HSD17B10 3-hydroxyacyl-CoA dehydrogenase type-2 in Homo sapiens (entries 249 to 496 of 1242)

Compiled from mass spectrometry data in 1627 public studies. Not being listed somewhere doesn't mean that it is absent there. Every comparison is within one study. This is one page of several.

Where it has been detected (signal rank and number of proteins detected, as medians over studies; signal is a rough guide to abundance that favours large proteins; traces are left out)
* RD cells [#550 of 7700 (2 studies, 400 to 690)]
* A431 cells [#490 of 6200 (4 studies, 160 to 1100)]
* BEAS-2B cells [#320 of 2500 (3 studies, 300 to 800)]
* neural stem cells [#580 of 8400 (2 studies, 500 to 660)]
* HMEC-1 cells [#360 of 3300 (1 study)]
* PC-3 cells [#480 of 5800 (10 studies, middle half 290 to 530)]
* HFF-1 cells (Homo sapiens with Human betaherpesvirus 5) [#450 of 5100 (1 study)]
* CD8+ CAR-T cells [#510 of 6400 (1 study)]
* LX-2 cells [#540 of 7300 (2 studies, 490 to 600)]
* H1688 cells [#300 of 2200 (1 study)]
* SK-N-BE(2) cells (Homo sapiens with Human alphaherpesvirus 3) [#480 of 5600 (1 study)]
* bone marrow plasma cells [#450 of 4900 (2 studies, 330 to 570)]
* heart left ventricle [#360 of 3100 (5 studies, 200 to 570)]
* SW480 and SW620 cells [#390 of 3700 (1 study)]
* A375R cells [#480 of 5600 (1 study)]
* 293T cells [#470 of 5400 (2 studies, 390 to 560)]
* HFFF-TERT fibroblasts (Homo sapiens with human cytomegalovirus) [#490 of 5800 (1 study)]
* left ventricle myocardium [#330 of 2700 (3 studies, 240 to 500)]
* LS174T cells [#450 of 4700 (2 studies, 360 to 530)]
* NB1 cells [#590 of 8300 (2 studies, 340 to 840)]
* JJN-3 cells [#600 of 8400 (1 study)]
* melanoma [#560 of 7300 (3 studies, 380 to 880)]
* prostate tumor xenograft [#250 of 1500 (1 study)]
* HEK293 Flp-In cells [#600 of 8400 (1 study)]
* SK-OV-3 cells [#380 of 3400 (6 studies, 130 to 1600)]
* NLF cells [#390 of 3600 (1 study)]
* HepAD38 cells [#440 of 4400 (1 study)]
* Caki-1 cells [#310 of 2200 (3 studies, 280 to 720)]
* T24 cells [#500 of 5700 (3 studies, 480 to 570)]
* retinal pigment epithelium [#560 of 7100 (1 study)]
* A549-hACE2 cells [#540 of 6700 (1 study)]
* A2780 cells [#520 of 6100 (4 studies, 69 to 700)]
* BT40 cells [#450 of 4600 (1 study)]
* iPSC-derived neural cells [#610 of 8300 (1 study)]
* HCA2 fibroblasts [#300 of 2000 (1 study)]
* 451Lu cells [#420 of 4000 (1 study)]
* PEER cells [#390 of 3400 (1 study)]
* SKM-1 cells [#520 of 6000 (1 study)]
* placental villi [#380 of 3200 (1 study)]
* 293T cells (Homo sapiens with Severe acute respiratory syndrome coronavirus 2) [#590 of 7600 (1 study)]
* MOLM-13 cells [#470 of 4800 (4 studies, 250 to 650)]
* lung tumor [#460 of 4700 (5 studies, 350 to 700)]
* PEO1 cells [#540 of 6300 (1 study)]
* lung alveoli [#280 of 1700 (1 study)]
* HBLAK cells [#340 of 2400 (1 study)]
* OCI-Ly1 cells [#610 of 7900 (1 study)]
* MD55A3 cells [#600 of 7700 (1 study)]
* UPMM3 cells [#390 of 3200 (1 study)]
* U-87 MG cells [#490 of 5200 (4 studies, 360 to 1500)]
* pluripotent stem cells [#520 of 5600 (1 study)]
* CuFi-5 cells [#420 of 3700 (1 study)]
* motor cortex [#380 of 3000 (1 study)]
* OV231 cells [#580 of 7200 (1 study)]
* double-positive cells [#520 of 5800 (1 study)]
* SUM159PT cells [#520 of 5600 (6 studies, 410 to 1500)]
* Kasumi-1 cells [#460 of 4500 (3 studies, 270 to 500)]
* iPS cells [#400 of 3400 (5 studies, 340 to 620)]
* A549-hACE2 cells (Homo sapiens with Severe acute respiratory syndrome coronavirus 2) [#570 of 6700 (1 study)]
* NBL-S cells [#430 of 3900 (1 study)]
* HT-29 cells [#590 of 7100 (6 studies, 520 to 1200)]
* UPMM2 cells [#380 of 3000 (1 study)]
* Huh7 cells (Homo sapiens with MERS coronavirus) [#580 of 6900 (1 study)]
* Flp-In 293 cells [#610 of 7700 (1 study)]
* bone marrow mesenchymal stromal cells [#490 of 4800 (2 studies, 470 to 510)]
* neurons [#530 of 5800 (1 study)]
* trophoblast stem cells [#510 of 5200 (2 studies, 490 to 520)]
* Jurkat cells [#530 of 5600 (19 studies, middle half 360 to 720)]
* right ventricle myocardium [#360 of 2600 (1 study)]
* tubulointerstitium [#250 of 1300 (1 study)]
* gingival epithelial cells [#240 of 1100 (1 study)]
* HSC-6 cells [#400 of 3200 (1 study)]
* NCI-H2030 cells [#530 of 5600 (2 studies, 480 to 590)]
* iPSC-derived microglia [#490 of 4800 (4 studies, 230 to 630)]
* KG-1a cells [#550 of 6000 (1 study)]
* bladder cancer cell lines [#500 of 4900 (1 study)]
* ovarian carcinoma [#480 of 4400 (1 study)]
* Hs 766T cells [#350 of 2400 (2 studies, 300 to 400)]
* C1R cells [#340 of 2200 (1 study)]
* NCI-H1975 cells [#530 of 5500 (2 studies, 500 to 570)]
* Merkel cell carcinoma xenograft tumor (Homo sapiens with Mus musculus) [#740 of 11000 (1 study)]
* glomeruli [#450 of 3800 (2 studies, 410 to 480)]
* Caki-2 cells [#410 of 3300 (1 study)]
* ERα-CALUX cells [#500 of 4700 (1 study)]
* SUP-T1 cells [#370 of 2700 (2 studies, 350 to 400)]
* left atrial appendage [#340 of 2200 (1 study)]
* iPSC-derived cortical neurons [#540 of 5500 (2 studies, 480 to 590)]
* HFE cells [#300 of 1700 (1 study)]
* MDA-MB-231-LM2 cells [#550 of 5600 (1 study)]
* intestinal epithelial cell monolayers [#540 of 5500 (1 study)]
* synovial fibroblasts [#570 of 6000 (1 study)]
* RC-K8 cells [#650 of 7800 (1 study)]
* DAOY cells [#570 of 5900 (2 studies, 500 to 630)]
* colon [#480 of 4300 (9 studies, middle half 450 to 770)]
* iPSC-derived midbrain dopaminergic neurons [#610 of 6800 (2 studies, 520 to 700)]
* CCRF-CEM cells [#450 of 3600 (1 study)]
* activated CD4+ T cells [#440 of 3400 (1 study)]
* HEK293T cells (Homo sapiens with Human immunodeficiency virus 1) [#220 of 890 (1 study)]
* QBI-293 cells [#620 of 7000 (1 study)]
* prostate [#380 of 2500 (3 studies, 150 to 1000)]
* OCI-AML3 cells [#490 of 4300 (3 studies, 480 to 540)]
* 2102Ep cells [#420 of 3200 (1 study)]
* DLD-1 cells [#460 of 3800 (9 studies, middle half 430 to 540)]
* A549 cells [#580 of 6200 (31 studies, middle half 410 to 790)]
* tumor-associated macrophages [#510 of 4700 (2 studies, 350 to 660)]
* HEK293A cells [#490 of 4400 (1 study)]
* SK-MEL-2 cells [#610 of 6600 (1 study)]
* UT-7 cells [#580 of 5900 (1 study)]
* WM239A cells [#640 of 7200 (1 study)]
* kidney organoids [#470 of 3800 (2 studies, 380 to 560)]
* LNCaP-abl cells [#330 of 1900 (1 study)]
* endothelial colony forming cells [#690 of 8300 (1 study)]
* MOLT-4 cells [#570 of 5600 (2 studies, 410 to 720)]
* PeTa cells [#460 of 3700 (1 study)]
* lymphoblastoid cells [#460 of 3600 (2 studies, 270 to 640)]
* CD4+ CAR-T cells [#540 of 5100 (1 study)]
* endothelial cells [#390 of 2700 (2 studies, 140 to 650)]
* small intestine epithelium [#230 of 890 (1 study)]
* OVCAR-8 cells [#590 of 6000 (3 studies, 550 to 970)]
* cardiac endothelial cells [#700 of 8400 (1 study)]
* SU.86.86 cells [#680 of 7900 (1 study)]
* liver endothelial cells [#710 of 8400 (1 study)]
* Huh7 cells (Homo sapiens with Severe acute respiratory syndrome coronavirus 2) [#590 of 5900 (2 studies, 580 to 600)]
* CD34+ bone marrow cells [#490 of 4100 (1 study)]
* CD8+ T cells [#380 of 2400 (4 studies, 230 to 510)]
* A673 cells [#590 of 5900 (2 studies, 470 to 720)]
* colorectal cancer organoids [#520 of 4600 (4 studies, 140 to 970)]
* thoracic aorta [#640 of 6800 (1 study)]
* Caco-2 cells [#520 of 4500 (7 studies, 320 to 1400)]
* Patu-T cells [#410 of 2800 (1 study)]
* SUIT-2.028 cells [#330 of 1700 (1 study)]
* ML-2 cells [#600 of 5800 (1 study)]
* skull [#510 of 4200 (2 studies, 260 to 760)]
* SGBS preadipocytes [#400 of 2600 (1 study)]
* SU-DIPGXIII cells [#400 of 2600 (1 study)]
* T cells [#480 of 3700 (7 studies, 350 to 780)]
* peripheral blood mononuclear cells [#610 of 5900 (5 studies, 38 to 2200)]
* SD-1 cells [#600 of 5700 (1 study)]
* valve interstitial cells [#690 of 7600 (1 study)]
* HCCLM3 cells [#610 of 5800 (1 study)]
* induced pluripotent stem cells [#660 of 7000 (20 studies, middle half 450 to 980)]
* MV4-11 cells [#630 of 6300 (6 studies, 570 to 890)]
* cancer-associated fibroblasts [#650 of 6700 (2 studies, 480 to 830)]
* adipocytes [#490 of 3700 (2 studies, 240 to 740)]
* HSMM-C3 cells [#510 of 4100 (1 study)]
* high-grade glioma [#470 of 3500 (2 studies, 420 to 520)]
* UMRC-2 cells [#390 of 2400 (1 study)]
* A549 cells (Homo sapiens with Simian adenovirus Y25 with Severe acute respiratory syndrome coronavirus 2) [#640 of 6400 (1 study)]
* intermediate monocytes [#510 of 4100 (1 study)]
* induced neurons [#610 of 5900 (5 studies, 310 to 1400)]
* OCI-AML5 cells [#620 of 5900 (1 study)]
* monocyte-derived macrophages [#530 of 4300 (9 studies, middle half 460 to 760)]
* A549-ACE2 cells (Homo sapiens with Severe acute respiratory syndrome-related coronavirus) [#610 of 5700 (1 study)]
* SET-2 cells [#620 of 5900 (1 study)]
* skin-derived mast cells [#510 of 4100 (1 study)]
* hair shaft [#170 of 440 (2 studies, 130 to 200)]
* umbilical cord blood [#380 of 2200 (1 study)]
* THP-1 cells [#540 of 4400 (20 studies, middle half 450 to 750)]
* neural stem cell spheroids [#420 of 2600 (1 study)]
* ME-1 cells [#620 of 5800 (1 study)]
* pancreatic duct-like organoids [#590 of 5200 (2 studies, 250 to 920)]
* MelJuSo cells [#580 of 5000 (2 studies, 480 to 680)]
* OSU-CLL cells [#240 of 840 (1 study)]
* HPB-ALL cells [#460 of 3200 (1 study)]
* HSB-2 cells [#470 of 3300 (1 study)]
* VM-Cub-1 cells [#400 of 2400 (1 study)]
* mature scar [#310 of 1400 (1 study)]
* A549-ACE2 cells [#620 of 5700 (3 studies, 350 to 2000)]
* cortical organoids [#570 of 4800 (5 studies, 520 to 1200)]
* intestinal organoid monolayers (Homo sapiens with microbial community) [#660 of 6300 (1 study)]
* MCF10A cells [#480 of 3400 (11 studies, middle half 410 to 730)]
* microglia [#700 of 7200 (1 study)]
* placenta barrier model [#690 of 7000 (1 study)]
* Ewing sarcoma cells [#700 of 7300 (1 study)]
* A549 cells (Homo sapiens with Severe acute respiratory syndrome coronavirus 2) [#530 of 4100 (4 studies, 460 to 1200)]
* Expi293F cells [#480 of 3400 (1 study)]
* A549-ACE2 cells (Homo sapiens with Severe acute respiratory syndrome coronavirus 2) [#620 of 5700 (3 studies, 340 to 2000)]
* diffuse intrinsic pontine glioma cells [#420 of 2600 (1 study)]
* KMS-34 cells [#560 of 4700 (1 study)]
* PL45 cells [#410 of 2500 (1 study)]
* HCT116 cells [#600 of 5300 (33 studies, middle half 470 to 840)]
* naive B cells [#480 of 3300 (2 studies, 390 to 570)]
* honeycomb cyst airway [#490 of 3500 (1 study)]
* olfactory bulb [#460 of 3000 (2 studies, 340 to 580)]
* NUGC cells [#400 of 2200 (1 study)]
* glioma stem cells [#700 of 7000 (3 studies, 500 to 800)]
* lung adenocarcinoma cells [#630 of 5600 (3 studies, 360 to 630)]
* D283 Med cells [#820 of 9600 (1 study)]
* LUHMES cells [#580 of 4700 (2 studies, 560 to 590)]
* NCI-H838 cells [#470 of 3100 (1 study)]
* T-ALL cells [#580 of 4800 (2 studies, 540 to 620)]
* B-ALL cells [#360 of 1800 (1 study)]
* lung microvascular endothelial cells [#570 of 4600 (1 study)]
* NIH:OVCAR-3 cells [#590 of 4900 (1 study)]
* articular chondrocytes [#720 of 7200 (1 study)]
* liver sinusoidal endothelial cells [#700 of 6800 (1 study)]
* internal thoracic artery endothelial cells [#460 of 3000 (1 study)]
* ALL-SIL cells [#480 of 3300 (1 study)]
* HD-MB03 cells [#560 of 4300 (2 studies, 370 to 750)]
* pancreatic tumor epithelium [#480 of 3200 (1 study)]
* tumor pericytes [#630 of 5600 (1 study)]
* RS4;11 cells [#650 of 5800 (1 study)]
* spinal cord [#240 of 820 (1 study)]
* enteroids [#680 of 6300 (1 study)]
* breast [#400 of 2300 (6 studies, 300 to 570)]
* Ewing sarcoma xenograft tumors (Homo sapiens with Mus musculus) [#640 of 5600 (1 study)]
* dermis [#430 of 2500 (2 studies, 340 to 520)]
* CHP-212 cells [#370 of 1900 (1 study)]
* PANC-1 and stellate cell co-culture [#400 of 2200 (1 study)]
* aortic endothelial cells [#670 of 6100 (2 studies)]
* HK-2 cells [#580 of 4600 (2 studies, 180 to 980)]
* ventricular zone [#440 of 2600 (1 study)]
* fibroblasts (Homo sapiens with human cytomegalovirus) [#700 of 6600 (1 study)]
* Huh1 cells [#660 of 5900 (2 studies, 300 to 1000)]
* A1847 cells [#570 of 4400 (1 study)]
* sputum [#410 of 2200 (2 studies, 260 to 550)]
* iPSC-derived cardiomyocyte differentiation culture [#580 of 4400 (1 study)]
* glioblastoma tumor [#490 of 3100 (1 study)]
* articular cartilage [#540 of 3800 (2 studies, 270 to 820)]
* pluripotent stem cell-derived neurons [#560 of 4100 (1 study)]
* Huh7 xenograft tumor (Homo sapiens with Mus musculus) [#580 of 4400 (1 study)]
* colon submucosa/wall [#480 of 3000 (1 study)]
* brain endothelial cells [#820 of 8500 (1 study)]
* brainstem organoids [#480 of 3000 (1 study)]
* blood outgrowth endothelial cells [#810 of 8300 (1 study)]
* HaCaT cells (Homo sapiens with Human alphaherpesvirus 1) [#680 of 5800 (1 study)]
* brainstem [#560 of 4000 (1 study)]
* aortic valve [#550 of 3800 (1 study)]
* neural progenitor cells [#680 of 5700 (5 studies, 520 to 1000)]
* myotubes [#450 of 2500 (3 studies, 310 to 1200)]
* gingiva [#340 of 1400 (1 study)]
* H9 embryonic stem cells [#600 of 4600 (1 study)]
* kidney tubules [#630 of 5000 (1 study)]
* HGEK-16 gingival keratinocytes (Homo sapiens with Aggregatibacter aphrophilus) [#520 of 3300 (1 study)]
* coronary artery endothelial cells [#560 of 3900 (4 studies, 460 to 860)]
* WM-266-4 cells [#440 of 2500 (1 study)]
* H226 cells [#500 of 3100 (1 study)]
* RKO cells [#650 of 5200 (9 studies, middle half 430 to 800)]
* GSC456 glioblastoma stem cells [#750 of 7000 (1 study)]
* SK-MEL-147 cells [#800 of 8000 (1 study)]
* HUVEC [#700 of 6000 (7 studies, 370 to 900)]
* glioblastoma [#530 of 3400 (8 studies, middle half 360 to 690)]
* SUIT-2 cells [#430 of 2300 (2 studies, 380 to 490)]
* NCH82 cells [#460 of 2600 (1 study)]
* low-grade serous ovarian carcinoma cell lines [#670 of 5500 (1 study)]
* HEL92.1.7 cells [#700 of 5800 (1 study)]
* AGS cells [#660 of 5300 (3 studies, 580 to 820)]
* SW1710 cells [#460 of 2500 (1 study)]
* Burkitt lymphoma tumor [#640 of 4900 (1 study)]